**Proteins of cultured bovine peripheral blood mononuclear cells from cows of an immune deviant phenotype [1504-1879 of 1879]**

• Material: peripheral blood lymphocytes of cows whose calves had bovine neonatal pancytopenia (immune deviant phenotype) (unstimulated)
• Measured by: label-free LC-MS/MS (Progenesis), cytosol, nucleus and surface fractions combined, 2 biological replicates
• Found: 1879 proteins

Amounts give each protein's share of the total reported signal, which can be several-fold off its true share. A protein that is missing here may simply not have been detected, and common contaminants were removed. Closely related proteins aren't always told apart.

A6QLG1_BOVIN: 20 ppm; CBFB (HGNC Symbol): 20 ppm; IARS2 (HGNC Symbol): 20 ppm; TNFRSF18 (HGNC Symbol): 20 ppm; ENSBTAP00000049191: 20 ppm; A2VDZ0_BOVIN: 20 ppm; STAG2 (HGNC Symbol): 20 ppm; THOC6 (EntrezGene): 20 ppm; HDLBP (HGNC Symbol): 20 ppm; Q2KJH7_BOVIN: 20 ppm; TIAL1 (HGNC Symbol): 19 ppm; POLR2E (EntrezGene): 19 ppm; RAB5A (EntrezGene): 19 ppm; PPIL1 (Peptidyl-prolyl cis-trans isomerase-like 1): 19 ppm; NCEH1 (Neutral cholesterol ester hydrolase 1): 19 ppm.
NCF2 (EntrezGene): 19 ppm; ADPRHL2 (EntrezGene): 19 ppm; Q3MHG3_BOVIN: 19 ppm; ENSBTAP00000035351: 19 ppm; LRP1 (HGNC Symbol): 19 ppm; FMR1 (HGNC Symbol): 19 ppm; SETD3 (HGNC Symbol): 19 ppm; F1N6B8_BOVIN: 18 ppm; CDC73 (HGNC Symbol): 18 ppm; DLD (Dihydrolipoyl dehydrogenase, mitochondrial): 18 ppm; THOC3 (THO complex subunit 3): 18 ppm; CACYBP (Calcyclin-binding protein): 18 ppm; ARPC5L (Actin-related protein 2/3 complex subunit 5-like protein): 18 ppm; ASNA_BOVIN (UniProtKB/Swiss-Prot): 18 ppm; Q5GF34_BOVIN: 18 ppm.
WDR18 (WD repeat-containing protein 18): 18 ppm; ENSBTAP00000028060: 18 ppm; BLMH (HGNC Symbol): 18 ppm; GP1BA (HGNC Symbol): 18 ppm; DPP4 (EntrezGene): 18 ppm; ABCF2_BOVIN (UniProtKB/Swiss-Prot): 18 ppm; SEC61A1 (Protein transport protein Sec61 subunit alpha isoform 1): 18 ppm; SMARCC1 (HGNC Symbol): 18 ppm; NAAA (EntrezGene): 18 ppm; AP2A2_BOVIN (UniProtKB/Swiss-Prot): 18 ppm; VWF (HGNC Symbol): 18 ppm; MACF1 (HGNC Symbol): 17 ppm; CD151_BOVIN (UniProtKB/Swiss-Prot): 17 ppm; EXOSC7 (HGNC Symbol): 17 ppm; GRAP2 (HGNC Symbol): 17 ppm.
AP3B1_BOVIN (UniProtKB/Swiss-Prot): 17 ppm; ADT3_BOVIN (UniProtKB/Swiss-Prot): 17 ppm; A5PKM3_BOVIN: 17 ppm; CIRH1A (HGNC Symbol): 17 ppm; CYFIP2 (HGNC Symbol): 17 ppm; Q17QT5_BOVIN: 17 ppm; E1B7J1_BOVIN: 17 ppm; Q0VC98_BOVIN: 17 ppm; ADAM17 (HGNC Symbol): 17 ppm; TNFSF8 (EntrezGene): 17 ppm; Q08DH9_BOVIN: 17 ppm; A5PJ68_BOVIN: 16 ppm; GPR35 (HGNC Symbol): 16 ppm; Q05B94_BOVIN: 16 ppm; TAOK3 (HGNC Symbol): 16 ppm.
MAN2A1 (HGNC Symbol): 16 ppm; Q862E4_BOVIN: 16 ppm; MAP1S (EntrezGene): 16 ppm; TOR2A (Torsin-2A): 16 ppm; KNG1 (EntrezGene): 16 ppm; RNF20 (E3 ubiquitin-protein ligase BRE1A): 16 ppm; AQR (HGNC Symbol): 16 ppm; E1BED6_BOVIN: 16 ppm; PPID (Peptidyl-prolyl cis-trans isomerase D): 16 ppm; TMEM33 (HGNC Symbol): 16 ppm; SNRPB2 (HGNC Symbol): 16 ppm; A5D7T5_BOVIN: 16 ppm; CLPTM1L (EntrezGene): 16 ppm; Q05B79_BOVIN: 16 ppm; Q3ZC83_BOVIN: 16 ppm.
SMC2 (HGNC Symbol): 16 ppm; AFG32_BOVIN (UniProtKB/Swiss-Prot): 16 ppm; EM55_BOVIN (UniProtKB/Swiss-Prot): 16 ppm; UQCRFS1 (EntrezGene): 16 ppm; NCOA5 (EntrezGene): 16 ppm; A5D9G1_BOVIN: 16 ppm; KPNA1 (Importin subunit alpha-5): 16 ppm; A4IFH7_BOVIN: 15 ppm; RPRD2 (HGNC Symbol): 15 ppm; BANF1 (Barrier-to-autointegration factor): 15 ppm; ATAD3 (ATPase family AAA domain-containing protein 3): 15 ppm; AP2S1_BOVIN (UniProtKB/Swiss-Prot): 15 ppm; GALNT7 (HGNC Symbol): 15 ppm; Q148H9_BOVIN: 15 ppm; KCRB_BOVIN (UniProtKB/Swiss-Prot): 15 ppm.
GTPBP1 (GTP-binding protein 1): 15 ppm; Q3T0U3_BOVIN: 15 ppm; CSN4_BOVIN (UniProtKB/Swiss-Prot): 15 ppm; SRBD1 (HGNC Symbol): 15 ppm; TMCO1 (Calcium load-activated calcium channel): 14 ppm; K1C19_BOVIN (UniProtKB/Swiss-Prot): 14 ppm; CDK5RAP3 (EntrezGene): 14 ppm; OSBPL8 (HGNC Symbol): 14 ppm; ACTB (Actin, cytoplasmic 1): 14 ppm; A6QLR9_BOVIN: 14 ppm; C6K7D3_BOVIN: 14 ppm; NIPSNAP1 (EntrezGene): 14 ppm; ASSY_BOVIN (UniProtKB/Swiss-Prot): 14 ppm; Q3SZ15_BOVIN: 14 ppm; RCL1_BOVIN (UniProtKB/Swiss-Prot): 14 ppm.
RRP12 (HGNC Symbol): 14 ppm; TMEM87B (HGNC Symbol): 14 ppm; CHD2 (EntrezGene): 14 ppm; HDHD2 (Haloacid dehalogenase-like hydrolase domain-containing protein 2): 14 ppm; Q3ZCI2_BOVIN: 14 ppm; A8E649_BOVIN: 14 ppm; A7YY52_BOVIN: 13 ppm; SCAF4 (HGNC Symbol): 13 ppm; HSP7E_BOVIN (UniProtKB/Swiss-Prot): 13 ppm; ERMP1 (HGNC Symbol): 13 ppm; MAPK3 (EntrezGene): 13 ppm; KIF13B (HGNC Symbol): 13 ppm; CD40 (EntrezGene): 13 ppm; TFIP8_BOVIN (UniProtKB/Swiss-Prot): 13 ppm; A4IFB8_BOVIN: 13 ppm.
A5D788_BOVIN: 13 ppm; XRCC6 (HGNC Symbol): 13 ppm; RAB6B_BOVIN (UniProtKB/Swiss-Prot): 13 ppm; C8H9orf64 (EntrezGene): 13 ppm; A6QNX2_BOVIN: 12 ppm; Q0IIF3_BOVIN: 12 ppm; DCUN1D1 (EntrezGene): 12 ppm; SAMM50 (Sorting and assembly machinery component 50 homolog): 12 ppm; A7E323_BOVIN: 12 ppm; A4IFP7_BOVIN: 12 ppm; RBM25 (HGNC Symbol): 12 ppm; KDM2A (HGNC Symbol): 12 ppm; B0JYK2_BOVIN: 12 ppm; GSS (EntrezGene): 12 ppm; RENBP (EntrezGene): 12 ppm.
DDX27_BOVIN (UniProtKB/Swiss-Prot): 12 ppm; HMGCS1 (HGNC Symbol): 12 ppm; GSTO1 (EntrezGene): 12 ppm; Q2HJA6_BOVIN: 12 ppm; A1L586_BOVIN: 12 ppm; IL7R (HGNC Symbol): 12 ppm; E1BN75_BOVIN: 12 ppm; XRCC5 (EntrezGene): 12 ppm; PPP4C (Serine/threonine-protein phosphatase 4 catalytic subunit): 12 ppm; BYSL (Bystin): 11 ppm; BMX (HGNC Symbol): 11 ppm; F1MV22_BOVIN: 11 ppm; TP53BP1 (HGNC Symbol): 11 ppm; SNRPB (HGNC Symbol): 11 ppm; MORC3 (HGNC Symbol): 11 ppm.
A5PKA7_BOVIN: 11 ppm; Q45VK8_BOVIN: 11 ppm; COPS2 (EntrezGene): 11 ppm; TMEM165 (HGNC Symbol): 11 ppm; Q2KJ17_BOVIN: 11 ppm; A6QP60_BOVIN: 11 ppm; EIF4G2 (EntrezGene): 11 ppm; KPNA3 (HGNC Symbol): 11 ppm; F1MB25_BOVIN: 11 ppm; NUP133 (EntrezGene): 11 ppm; Q2KI86_BOVIN: 11 ppm; GIMAP7 (EntrezGene): 11 ppm; PGRMC1 (EntrezGene): 11 ppm; KIF2A (EntrezGene): 11 ppm; F1MQY1_BOVIN: 11 ppm.
E1B941_BOVIN: 11 ppm; TTC35_BOVIN (UniProtKB/Swiss-Prot): 11 ppm; HMGCL (Hydroxymethylglutaryl-CoA lyase, mitochondrial): 11 ppm; KPNA6 (Importin subunit alpha-7): 11 ppm; CD027_BOVIN (UniProtKB/Swiss-Prot): 11 ppm; CSTF3 (EntrezGene): 11 ppm; DGKZ (HGNC Symbol): 10 ppm; PTCD3 (Small ribosomal subunit protein mS39): 10 ppm; PDCD1LG2 (HGNC Symbol): 10 ppm; KCC2B_BOVIN (UniProtKB/Swiss-Prot): 10 ppm; Q0VCZ8_BOVIN: 10 ppm; Q29RS9_BOVIN: 10 ppm; NDUB9_BOVIN (UniProtKB/Swiss-Prot): 10 ppm; TBCD_BOVIN (UniProtKB/Swiss-Prot): 10 ppm; A5PJU0_BOVIN: 9.9 ppm.
MX1_BOVIN (UniProtKB/Swiss-Prot): 9.9 ppm; QSOX2 (HGNC Symbol): 9.7 ppm; KPRA_BOVIN (UniProtKB/Swiss-Prot): 9.7 ppm; TFIP11 (EntrezGene): 9.6 ppm; ENSBTAP00000040011: 9.6 ppm; ENSBTAP00000042908: 9.5 ppm; OAS1 (EntrezGene): 9.5 ppm; TCOF1 (HGNC Symbol): 9.4 ppm; IDE_BOVIN (UniProtKB/Swiss-Prot): 9.4 ppm; GTPBP4 (HGNC Symbol): 9.3 ppm; TROVE2 (HGNC Symbol): 9.3 ppm; RANBP6 (HGNC Symbol): 9.2 ppm; RBM4 (RNA-binding protein 4): 9.2 ppm; FAM114A2 (EntrezGene): 9.2 ppm; CHD5 (HGNC Symbol): 9.1 ppm.
VCPIP1 (HGNC Symbol): 9 ppm; ABCB11 (HGNC Symbol): 8.8 ppm; PPME1 (Protein phosphatase methylesterase 1): 8.8 ppm; NUP98 (HGNC Symbol): 8.7 ppm; CCDC47 (HGNC Symbol): 8.6 ppm; NDUAA_BOVIN (UniProtKB/Swiss-Prot): 8.6 ppm; ACOX1 (EntrezGene): 8.5 ppm; A5PK88_BOVIN: 8.5 ppm; RFC2 (Replication factor C subunit 2): 8.5 ppm; E1BIX2_BOVIN: 8.5 ppm; Q3ZC60_BOVIN: 8.5 ppm; CTNNBL1 (EntrezGene): 8.5 ppm; F1MZQ5_BOVIN: 8.4 ppm; Q58D75_BOVIN: 8.3 ppm; A7YWF1_BOVIN: 8.1 ppm.
GNE (HGNC Symbol): 8.1 ppm; SCCPDH (EntrezGene): 8.1 ppm; ELAC2 (HGNC Symbol): 7.9 ppm; SAMD9 (HGNC Symbol): 7.8 ppm; RAP2C (Ras-related protein Rap-2c): 7.8 ppm; AOFA_BOVIN (UniProtKB/Swiss-Prot): 7.7 ppm; ATP2B3 (HGNC Symbol): 7.7 ppm; CPSF2_BOVIN (UniProtKB/Swiss-Prot): 7.6 ppm; CP20A_BOVIN (UniProtKB/Swiss-Prot): 7.6 ppm; F1N6C2_BOVIN: 7.5 ppm; RL37A_BOVIN (UniProtKB/Swiss-Prot): 7.5 ppm; A7E374_BOVIN: 7.5 ppm; UTP3 (HGNC Symbol): 7.4 ppm; VAPB (Vesicle-associated membrane protein-associated protein B): 7.4 ppm; NDRG1 (EntrezGene): 7.3 ppm.
SYSM_BOVIN (UniProtKB/Swiss-Prot): 7.3 ppm; MAP4K2 (HGNC Symbol): 7.2 ppm; A6H7H6_BOVIN: 7.1 ppm; E1BIN5_BOVIN: 7.1 ppm; MGAT2 (HGNC Symbol): 7.1 ppm; A4IFF4_BOVIN: 7 ppm; Q08DE9_BOVIN: 6.9 ppm; TBL1X (EntrezGene): 6.9 ppm; MANF_BOVIN (UniProtKB/Swiss-Prot): 6.8 ppm; A6QLD1_BOVIN: 6.8 ppm; ENSBTAP00000052294: 6.7 ppm; CUL4A (HGNC Symbol): 6.5 ppm; WDR3 (HGNC Symbol): 6.4 ppm; Q9TTF5_BOVIN: 6.4 ppm; SPS1_BOVIN (UniProtKB/Swiss-Prot): 6.3 ppm.
ENSBTAP00000035354: 6.3 ppm; MYO5A (HGNC Symbol): 6.2 ppm; PRKD2 (HGNC Symbol): 6.1 ppm; WDFY4 (HGNC Symbol): 6 ppm; SNX1 (EntrezGene): 6 ppm; NDUV2_BOVIN (UniProtKB/Swiss-Prot): 6 ppm; POLD1 (HGNC Symbol): 5.9 ppm; SATT_BOVIN (UniProtKB/Swiss-Prot): 5.9 ppm; ADT1_BOVIN (UniProtKB/Swiss-Prot): 5.9 ppm; CPOX (HGNC Symbol): 5.7 ppm; BMS1 (HGNC Symbol): 5.7 ppm; SNRPA (U1 small nuclear ribonucleoprotein A): 5.7 ppm; SODC_BOVIN (UniProtKB/Swiss-Prot): 5.7 ppm; EIF2C1 (HGNC Symbol): 5.7 ppm; EOGT (EGF domain-specific O-linked N-acetylglucosamine transferase): 5.7 ppm.
NUP160 (EntrezGene): 5.6 ppm; PADI4 (HGNC Symbol): 5.5 ppm; BAZ1A (HGNC Symbol): 5.5 ppm; LTF (Lactotransferrin): 5.5 ppm; UBA5_BOVIN (UniProtKB/Swiss-Prot): 5.5 ppm; UHRF1 (E3 ubiquitin-protein ligase UHRF1): 5.5 ppm; Q2KHX7_BOVIN: 5.4 ppm; ENSBTAP00000055064: 5.3 ppm; E1BEL9_BOVIN: 5.3 ppm; DAZAP1 (HGNC Symbol): 5.3 ppm; IFI44L (HGNC Symbol): 5.2 ppm; WDR37 (HGNC Symbol): 5.2 ppm; ARG1 (Arginase-1): 5.2 ppm; ZFR (HGNC Symbol): 5.1 ppm; ENSBTAP00000017090: 5.1 ppm.
HERC6 (HGNC Symbol): 5 ppm; MTDC_BOVIN (UniProtKB/Swiss-Prot): 5 ppm; Q56JY8_BOVIN: 5 ppm; DDX52 (Probable ATP-dependent RNA helicase DDX52): 4.9 ppm; A4IFQ7_BOVIN: 4.9 ppm; VAV1 (HGNC Symbol): 4.9 ppm; JMJD6_BOVIN (UniProtKB/Swiss-Prot): 4.8 ppm; RL23A_BOVIN (UniProtKB/Swiss-Prot): 4.8 ppm; ENSBTAP00000052801: 4.7 ppm; PPM1B (Protein phosphatase 1B): 4.7 ppm; TGM2 (EntrezGene): 4.6 ppm; Q32PI3_BOVIN: 4.6 ppm; NAT1 (Arylamine N-acetyltransferase 1): 4.4 ppm; RBM28 (HGNC Symbol): 4.3 ppm; A7E350_BOVIN: 4.3 ppm.
RBM10 (HGNC Symbol): 4.2 ppm; PBIP1_BOVIN (UniProtKB/Swiss-Prot): 4.2 ppm; A6QL80_BOVIN: 4.2 ppm; HDAC2 (EntrezGene): 4.1 ppm; PRKAG1 (EntrezGene): 3.9 ppm; A5D7H7_BOVIN: 3.9 ppm; UTP20 (HGNC Symbol): 3.8 ppm; A5PK58_BOVIN: 3.8 ppm; PYCR1 (Pyrroline-5-carboxylate reductase 1, mitochondrial): 3.8 ppm; A4FV74_BOVIN: 3.7 ppm; NAA50 (N-alpha-acetyltransferase 50): 3.7 ppm; RLP24_BOVIN (UniProtKB/Swiss-Prot): 3.7 ppm; CEBPZ (EntrezGene): 3.7 ppm; SYNE1 (HGNC Symbol): 3.7 ppm; URB1 (HGNC Symbol): 3.7 ppm.
F1MHD4_BOVIN: 3.7 ppm; CSTF2_BOVIN (UniProtKB/Swiss-Prot): 3.5 ppm; B0JYP8_BOVIN: 3.4 ppm; ENSBTAP00000033440: 3.4 ppm; CDK12 (HGNC Symbol): 3.4 ppm; NOC3L (EntrezGene): 3.3 ppm; PAF1 (RNA polymerase II-associated factor 1 homolog): 3.3 ppm; ATXN10 (EntrezGene): 3.3 ppm; PIK3C3 (EntrezGene): 3.2 ppm; CYFIP1 (HGNC Symbol): 3.2 ppm; SAFB (EntrezGene): 3.2 ppm; EIF2B5 (HGNC Symbol): 3.2 ppm; B0LSH3_BOVIN: 3.1 ppm; A4FV22_BOVIN: 3.1 ppm; Q2NKU1_BOVIN: 3 ppm.
DDX58 (HGNC Symbol): 2.9 ppm; IFI44 (HGNC Symbol): 2.9 ppm; DHX30 (EntrezGene): 2.9 ppm; INTS6 (HGNC Symbol): 2.8 ppm; GRWD1_BOVIN (UniProtKB/Swiss-Prot): 2.8 ppm; SMARCD1 (EntrezGene): 2.8 ppm; ENSBTAP00000030425: 2.7 ppm; STX11 (HGNC Symbol): 2.6 ppm; A6H7D7_BOVIN: 2.6 ppm; ACTR10 (Actin-related protein 10): 2.5 ppm; PLVAP (EntrezGene): 2.4 ppm; CUL4B (HGNC Symbol): 2.4 ppm; EED_BOVIN (UniProtKB/Swiss-Prot): 2.4 ppm; ENSBTAP00000054753: 2.2 ppm; PIK3CD (HGNC Symbol): 2 ppm.
NAA25 (HGNC Symbol): 2 ppm; FAM91A1 (HGNC Symbol): 1.9 ppm; UTP23 (EntrezGene): 1.8 ppm; CSTF2T (HGNC Symbol): 1.8 ppm; F1MZT4_BOVIN: 1.7 ppm; A4IFC3_BOVIN: 1.7 ppm; EP400 (HGNC Symbol): 1.7 ppm; F1N1Z2_BOVIN: 1.6 ppm; CHD8 (HGNC Symbol): 1.5 ppm; A4IFC8_BOVIN: 1.4 ppm; GNPI2_BOVIN (UniProtKB/Swiss-Prot): 1.4 ppm; E1BGS2_BOVIN: 1.4 ppm; SBF1 (HGNC Symbol): 1.4 ppm; UBR4 (HGNC Symbol): 1.3 ppm; LUC7L (EntrezGene): 1.3 ppm.
Q17QH2_BOVIN: 1.3 ppm; FBXO7 (EntrezGene): 1.2 ppm; COPG2 (Coatomer subunit gamma-2): 1.2 ppm; RDX (Radixin): 1.2 ppm; A6QQ28_BOVIN: 1 ppm; STAG1 (HGNC Symbol): 1 ppm; A5PJH6_BOVIN: 1 ppm; SIRPB1 (EntrezGene): 1 ppm; PMPCA (Mitochondrial-processing peptidase subunit alpha): 0.93 ppm; A6QPF1_BOVIN: 0.92 ppm; Q0P5L6_BOVIN: 0.91 ppm; A6QLT5_BOVIN: 0.85 ppm; KEL (HGNC Symbol): 0.83 ppm; A6H7B6_BOVIN: 0.8 ppm; MDN1 (HGNC Symbol): 0.72 ppm.
NUP205 (EntrezGene): 0.7 ppm; CBS (EntrezGene): 0.59 ppm; AATF (HGNC Symbol): 0.57 ppm; LOC510904 (EntrezGene): 0.57 ppm; URB2 (EntrezGene): 0.54 ppm; A6H702_BOVIN: 0.51 ppm; ACSL4 (HGNC Symbol): 0.46 ppm; A5PJJ1_BOVIN: 0.32 ppm; Q148F9_BOVIN: 0.31 ppm; CREBBP (EntrezGene): 0.28 ppm; Q1LZ92_BOVIN: 0.27 ppm; Q3SYV6_BOVIN: 0.24 ppm; Q2KHW2_BOVIN: 0.23 ppm; Q9TVB3_BOVIN: 0.2 ppm; F1MSA6_BOVIN: 0.17 ppm.
K2C75_BOVIN (UniProtKB/Swiss-Prot): 0.17 ppm.